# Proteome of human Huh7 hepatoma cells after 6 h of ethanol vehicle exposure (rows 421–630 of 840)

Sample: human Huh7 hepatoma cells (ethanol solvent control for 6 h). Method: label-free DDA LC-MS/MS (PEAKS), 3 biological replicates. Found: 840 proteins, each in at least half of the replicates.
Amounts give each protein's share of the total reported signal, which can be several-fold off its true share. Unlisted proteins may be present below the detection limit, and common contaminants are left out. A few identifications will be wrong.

SLC39A14 (Metal cation symporter ZIP14) [Q15043]: 0.031%; PSMC1 (26S proteasome regulatory subunit 4) [P62191]: 0.031%; IPO5 (Importin-5) [O00410]: 0.031%; LMAN1 (Protein ERGIC-53) [P49257]: 0.031%; CAPZA1 (F-actin-capping protein subunit alpha-1) [P52907]: 0.031%; PLIN2 (Perilipin-2) [Q99541]: 0.031%; PSMD4 (26S proteasome non-ATPase regulatory subunit 4) [P55036]: 0.03%; UBA2 (SUMO-activating enzyme subunit 2) [Q9UBT2]: 0.03%; RAC1 (Ras-related C3 botulinum toxin substrate 1) [P63000]: 0.03%.
SUB1 (Activated RNA polymerase II transcriptional coactivator p15) [P53999]: 0.03%; FH (Fumarate hydratase, mitochondrial) [P07954]: 0.029%; CNN2 (Calponin-2) [Q99439]: 0.029%; SFXN1 (Sideroflexin-1) [Q9H9B4]: 0.029%; CTNND1 (Catenin delta-1) [O60716]: 0.029%; PSMC5 (26S proteasome regulatory subunit 8) [P62195]: 0.029%; GLUL (Glutamine synthetase) [P15104]: 0.029%; HADHA (Trifunctional enzyme subunit alpha, mitochondrial) [P40939]: 0.029%; EEF1A1 (Elongation factor 1-alpha 1) [P68104]: 0.029%.
ADAR (Double-stranded RNA-specific adenosine deaminase) [P55265]: 0.029%; EEF1A2 (Elongation factor 1-alpha 2) [Q05639]: 0.029%; ECH1 (Delta(3,5)-Delta(2,4)-dienoyl-CoA isomerase, mitochondrial) [Q13011]: 0.028%; RHOA (Transforming protein RhoA) [P61586]: 0.028%; SRSF1 (Serine/arginine-rich splicing factor 1) [Q07955]: 0.028%; SLC7A5 (Large neutral amino acids transporter small subunit 1) [Q01650]: 0.028%; CMPK1 (UMP-CMP kinase) [P30085]: 0.028%; HMGB2 (High mobility group protein B2) [P26583]: 0.027%; SARNP (SAP domain-containing ribonucleoprotein) [P82979]: 0.027%.
CDK1 (Cyclin-dependent kinase 1) [P06493]: 0.027%; ANXA3 (Annexin A3) [P12429]: 0.027%; SRPRB (Signal recognition particle receptor subunit beta) [Q9Y5M8]: 0.027%; DECR1 (2,4-dienoyl-CoA reductase [(3E)-enoyl-CoA-producing], mitochondrial) [Q16698]: 0.027%; SLC25A5 (ADP/ATP translocase 2) [P05141]: 0.026%; ECHS1 (Enoyl-CoA hydratase, mitochondrial) [P30084]: 0.026%; EIF5A (Eukaryotic translation initiation factor 5A-1) [P63241]: 0.026%; TUBB6 (Tubulin beta-6 chain) [Q9BUF5]: 0.026%; PAK2 (Serine/threonine-protein kinase PAK 2) [Q13177]: 0.026%.
RPL24 (Large ribosomal subunit protein eL24) [P83731]: 0.026%; HNRNPH3 (Heterogeneous nuclear ribonucleoprotein H3) [P31942]: 0.025%; WFS1 (Wolframin) [O76024]: 0.025%; EIF2S1 (Eukaryotic translation initiation factor 2 subunit 1) [P05198]: 0.025%; TXN (Thioredoxin) [P10599]: 0.025%; THRAP3 (Thyroid hormone receptor-associated protein 3) [Q9Y2W1]: 0.025%; DDB1 (DNA damage-binding protein 1) [Q16531]: 0.025%; RUVBL1 (RuvB-like 1) [Q9Y265]: 0.025%; SF1 (Splicing factor 1) [Q15637]: 0.025%.
IGF2BP2 (Insulin-like growth factor 2 mRNA-binding protein 2) [Q9Y6M1]: 0.025%; ATP6V1A (V-type proton ATPase catalytic subunit A) [P38606]: 0.025%; KIF5B (Kinesin-1 heavy chain) [P33176]: 0.025%; RPL28 (Large ribosomal subunit protein eL28) [P46779]: 0.024%; RPS12 (Small ribosomal subunit protein eS12) [P25398]: 0.024%; CAND1 (Cullin-associated NEDD8-dissociated protein 1) [Q86VP6]: 0.024%; FKBP4 (Peptidyl-prolyl cis-trans isomerase FKBP4) [Q02790]: 0.024%; UBAP2L (Ubiquitin-associated protein 2-like) [Q14157]: 0.023%; NOP2 (28S rRNA (cytosine(4447)-C(5))-methyltransferase) [P46087]: 0.023%.
TRAP1 (Heat shock protein 75 kDa, mitochondrial) [Q12931]: 0.023%; TARDBP (TAR DNA-binding protein 43) [Q13148]: 0.023%; PGRMC1 (Membrane-associated progesterone receptor component 1) [O00264]: 0.023%; RARS1 (Arginine--tRNA ligase, cytoplasmic) [P54136]: 0.023%; DDX1 (ATP-dependent RNA helicase DDX1) [Q92499]: 0.023%; STRAP (Serine-threonine kinase receptor-associated protein) [Q9Y3F4]: 0.023%; MCM2 (DNA replication licensing factor MCM2) [P49736]: 0.022%; MARCKS (Myristoylated alanine-rich C-kinase substrate) [P29966]: 0.022%; ATP6V1B2 (V-type proton ATPase subunit B, brain isoform) [P21281]: 0.022%.
TPR (Nucleoprotein TPR) [P12270]: 0.022%; ERP44 (Endoplasmic reticulum resident protein 44) [Q9BS26]: 0.022%; PRMT1 (Protein arginine N-methyltransferase 1) [Q99873]: 0.022%; SUPT16H (FACT complex subunit SPT16) [Q9Y5B9]: 0.022%; POR (NADPH--cytochrome P450 reductase) [P16435]: 0.022%; RTN4 (Reticulon-4) [Q9NQC3]: 0.021%; GNB1 (Guanine nucleotide-binding protein G(I)/G(S)/G(T) subunit beta-1) [P62873]: 0.021%; FARSB (Phenylalanine--tRNA ligase beta subunit) [Q9NSD9]: 0.021%; GLDC (Glycine dehydrogenase (decarboxylating), mitochondrial) [P23378]: 0.021%.
TES (Testin) [Q9UGI8]: 0.021%; GLG1 (Golgi apparatus protein 1) [Q92896]: 0.021%; RUVBL2 (RuvB-like 2) [Q9Y230]: 0.021%; TXNDC17 (Thioredoxin domain-containing protein 17) [Q9BRA2]: 0.021%; USO1 (General vesicular transport factor p115) [O60763]: 0.021%; RPL36 (Large ribosomal subunit protein eL36) [Q9Y3U8]: 0.021%; ATP5PB (ATP synthase peripheral stalk subunit b, mitochondrial) [P24539]: 0.021%; ITGAV (Integrin alpha-V) [P06756]: 0.021%; SEPTIN7 (Septin-7) [Q16181]: 0.021%.
SNRNP200 (U5 small nuclear ribonucleoprotein 200 kDa helicase) [O75643]: 0.021%; PSMD1 (26S proteasome non-ATPase regulatory subunit 1) [Q99460]: 0.021%; RPS23 (Small ribosomal subunit protein uS12) [P62266]: 0.02%; CAT (Catalase) [P04040]: 0.02%; SART3 (Spliceosome associated factor 3, U4/U6 recycling protein) [Q15020]: 0.02%; SF3B3 (Splicing factor 3B subunit 3) [Q15393]: 0.02%; GFPT1 (Glutamine--fructose-6-phosphate aminotransferase [isomerizing] 1) [Q06210]: 0.02%; ACTR3 (Actin-related protein 3) [P61158]: 0.02%; RBM39 (RNA-binding protein 39) [Q14498]: 0.02%.
SEC61B (Protein transport protein Sec61 subunit beta) [P60468]: 0.02%; COX6C (Cytochrome c oxidase subunit 6C) [P09669]: 0.02%; FDPS (Farnesyl pyrophosphate synthase) [P14324]: 0.02%; YWHAB (14-3-3 protein beta/alpha) [P31946]: 0.019%; DNAJB1 (DnaJ homolog subfamily B member 1) [P25685]: 0.019%; CCS (Copper chaperone for superoxide dismutase) [O14618]: 0.019%; UQCRC2 (Cytochrome b-c1 complex subunit 2, mitochondrial) [P22695]: 0.019%; EWSR1 (RNA-binding protein EWS) [Q01844]: 0.019%; YWHAQ (14-3-3 protein theta) [P27348]: 0.019%.
EDC4 (Enhancer of mRNA-decapping protein 4) [Q6P2E9]: 0.019%; PSMC3 (26S proteasome regulatory subunit 6A) [P17980]: 0.019%; FXR1 (RNA-binding protein FXR1) [P51114]: 0.019%; NUDT21 (Cleavage and polyadenylation specificity factor subunit 5) [O43809]: 0.019%; METAP2 (Methionine aminopeptidase 2) [P50579]: 0.018%; NACA (Nascent polypeptide-associated complex subunit alpha, muscle-specific form) [E9PAV3]: 0.018%; RAD23B (UV excision repair protein RAD23 homolog B) [P54727]: 0.018%; STAU1 (Double-stranded RNA-binding protein Staufen homolog 1) [O95793]: 0.018%; STT3B (Dolichyl-diphosphooligosaccharide--protein glycosyltransferase subunit STT3B) [Q8TCJ2]: 0.018%.
PPP2R1A (Serine/threonine-protein phosphatase 2A 65 kDa regulatory subunit A alpha isoform) [P30153]: 0.018%; NAP1L4 (Nucleosome assembly protein 1-like 4) [Q99733]: 0.018%; AK4 (Adenylate kinase 4, mitochondrial) [P27144]: 0.018%; ALDOC (Fructose-bisphosphate aldolase C) [P09972]: 0.018%; LETM1 (Mitochondrial proton/calcium exchanger protein) [O95202]: 0.018%; PUF60 (Poly(U)-binding-splicing factor PUF60) [Q9UHX1]: 0.018%; IARS1 (Isoleucine--tRNA ligase, cytoplasmic) [P41252]: 0.018%; RPS27A (Ubiquitin-ribosomal protein eS31 fusion protein) [P62979]: 0.018%; PSMC4 (26S proteasome regulatory subunit 6B) [P43686]: 0.018%.
CAPRIN1 (Caprin-1) [Q14444]: 0.018%; MAOB (Amine oxidase [flavin-containing] B) [P27338]: 0.017%; RAB5C (Ras-related protein Rab-5C) [P51148]: 0.017%; PTGR1 (Prostaglandin reductase 1) [Q14914]: 0.017%; TARS1 (Threonine--tRNA ligase 1, cytoplasmic) [P26639]: 0.017%; DDX6 (Probable ATP-dependent RNA helicase DDX6) [P26196]: 0.017%; RAB14 (Ras-related protein Rab-14) [P61106]: 0.017%; CNDP2 (Cytosolic non-specific dipeptidase) [Q96KP4]: 0.017%; EIF4A2 (Eukaryotic initiation factor 4A-II) [Q14240]: 0.017%.
LMNB1 (Lamin-B1) [P20700]: 0.017%; RBM3 (RNA-binding protein 3) [P98179]: 0.017%; DDX19A (ATP-dependent RNA helicase DDX19A) [Q9NUU7]: 0.017%; CSRP1 (Cysteine and glycine-rich protein 1) [P21291]: 0.017%; SEPTIN2 (Septin-2) [Q15019]: 0.017%; LRP1 (Prolow-density lipoprotein receptor-related protein 1) [Q07954]: 0.017%; TNPO1 (Transportin-1) [Q92973]: 0.017%; DLD (Dihydrolipoyl dehydrogenase, mitochondrial) [P09622]: 0.017%; SNRNP70 (U1 small nuclear ribonucleoprotein 70 kDa) [P08621]: 0.017%.
EIF3B (Eukaryotic translation initiation factor 3 subunit B) [P55884]: 0.017%; LBR (Delta(14)-sterol reductase LBR) [Q14739]: 0.016%; ACTR2 (Actin-related protein 2) [P61160]: 0.016%; MPST (3-mercaptopyruvate sulfurtransferase) [P25325]: 0.016%; PSMB2 (Proteasome subunit beta type-2) [P49721]: 0.016%; YARS1 (Tyrosine--tRNA ligase, cytoplasmic) [P54577]: 0.016%; IPO4 (Importin-4) [Q8TEX9]: 0.016%; NARS1 (Asparagine--tRNA ligase, cytoplasmic) [O43776]: 0.016%; SRM (Spermidine synthase) [P19623]: 0.016%.
LRRC47 (Leucine-rich repeat-containing protein 47) [Q8N1G4]: 0.016%; TUBB2B (Tubulin beta-2B chain) [Q9BVA1]: 0.015%; SLC12A2 (Solute carrier family 12 member 2) [P55011]: 0.015%; DCTN2 (Dynactin subunit 2) [Q13561]: 0.015%; ACAT1 (Acetyl-CoA acetyltransferase, mitochondrial) [P24752]: 0.015%; CNBP (CCHC-type zinc finger nucleic acid binding protein) [P62633]: 0.015%; PDHA1 (Pyruvate dehydrogenase E1 component subunit alpha, somatic form, mitochondrial) [P08559]: 0.015%; DAZAP1 (DAZ-associated protein 1) [Q96EP5]: 0.015%; VAPB (Vesicle-associated membrane protein-associated protein B/C) [O95292]: 0.015%.
RNH1 (Ribonuclease inhibitor) [P13489]: 0.015%; STMN1 (Stathmin) [P16949]: 0.015%; COPB2 (Coatomer subunit beta') [P35606]: 0.015%; KDM2A (Lysine-specific demethylase 2A) [Q9Y2K7]: 0.015%; HNRNPR (Heterogeneous nuclear ribonucleoprotein R) [O43390]: 0.015%; IQGAP1 (Ras GTPase-activating-like protein IQGAP1) [P46940]: 0.015%; TXNL1 (Thioredoxin-like protein 1) [O43396]: 0.014%; RPL35 (Large ribosomal subunit protein uL29) [P42766]: 0.014%; CTNNA1 (Catenin alpha-1) [P35221]: 0.014%.
OSBP (Oxysterol-binding protein 1) [P22059]: 0.014%; WARS1 (Tryptophan--tRNA ligase, cytoplasmic) [P23381]: 0.014%; COPZ1 (Coatomer subunit zeta-1) [P61923]: 0.014%; MTCH2 (Mitochondrial carrier homolog 2) [Q9Y6C9]: 0.014%; PRMT5 (Protein arginine N-methyltransferase 5) [O14744]: 0.014%; RAB8B (Ras-related protein Rab-8B) [Q92930]: 0.014%; BCAM (Basal cell adhesion molecule) [P50895]: 0.014%; WBP11 (WW domain-binding protein 11) [Q9Y2W2]: 0.014%; GLS (Glutaminase kidney isoform, mitochondrial) [O94925]: 0.014%.
TBCB (Tubulin-folding cofactor B) [Q99426]: 0.014%; ATL3 (Atlastin-3) [Q6DD88]: 0.014%; CTNNB1 (Catenin beta-1) [P35222]: 0.014%; SNRPD1 (Small nuclear ribonucleoprotein Sm D1) [P62314]: 0.014%; CBX3 (Chromobox protein homolog 3) [Q13185]: 0.014%; ELAVL1 (ELAV-like protein 1) [Q15717]: 0.014%; IARS2 (Isoleucine--tRNA ligase, mitochondrial) [Q9NSE4]: 0.014%; ADH5 (Alcohol dehydrogenase class-3) [P11766]: 0.014%; PDHB (Pyruvate dehydrogenase E1 component subunit beta, mitochondrial) [P11177]: 0.013%.
FDFT1 (Squalene synthase) [P37268]: 0.013%; DRG1 (Developmentally-regulated GTP-binding protein 1) [Q9Y295]: 0.013%; CAPZA2 (F-actin-capping protein subunit alpha-2) [P47755]: 0.013%; TAGLN2 (Transgelin-2) [P37802]: 0.013%; NIPSNAP1 (Protein NipSnap homolog 1) [Q9BPW8]: 0.013%; PPP1CA (Serine/threonine-protein phosphatase PP1-alpha catalytic subunit) [P62136]: 0.013%; GNB2 (Guanine nucleotide-binding protein G(I)/G(S)/G(T) subunit beta-2) [P62879]: 0.013%; PMPCB (Mitochondrial-processing peptidase subunit beta) [O75439]: 0.013%; ATP2B1 (Plasma membrane calcium-transporting ATPase 1) [P20020]: 0.013%.
CTSC (Dipeptidyl peptidase 1) [P53634]: 0.013%; MTHFD1 (C-1-tetrahydrofolate synthase, cytoplasmic) [P11586]: 0.013%; ATP1B3 (Sodium/potassium-transporting ATPase subunit beta-3) [P54709]: 0.013%; EIF3H (Eukaryotic translation initiation factor 3 subunit H) [O15372]: 0.013%; SNTB1 (Beta-1-syntrophin) [Q13884]: 0.013%; ALYREF (THO complex subunit 4) [Q86V81]: 0.013%; GCN1 (Stalled ribosome sensor GCN1) [Q92616]: 0.012%; COPE (Coatomer subunit epsilon) [O14579]: 0.012%; EIF3G (Eukaryotic translation initiation factor 3 subunit G) [O75821]: 0.012%.
APRT (Adenine phosphoribosyltransferase) [P07741]: 0.012%; SEC24A (Protein transport protein Sec24A) [O95486]: 0.012%; FN1 (Fibronectin) [P02751]: 0.012%; CLIC4 (Chloride intracellular channel protein 4) [Q9Y696]: 0.012%; CCDC86 (Coiled-coil domain-containing protein 86) [Q9H6F5]: 0.012%; DYNC1I2 (Cytoplasmic dynein 1 intermediate chain 2) [Q13409]: 0.012%; PEPD (Xaa-Pro dipeptidase) [P12955]: 0.012%; TIMM50 (Mitochondrial import inner membrane translocase subunit TIM50) [Q3ZCQ8]: 0.012%; CSNK2A1 (Casein kinase II subunit alpha) [P68400]: 0.012%.
AHSA1 (Activator of 90 kDa heat shock protein ATPase homolog 1) [O95433]: 0.012%; ANXA11 (Annexin A11) [P50995]: 0.012%; RAB10 (Ras-related protein Rab-10) [P61026]: 0.012%.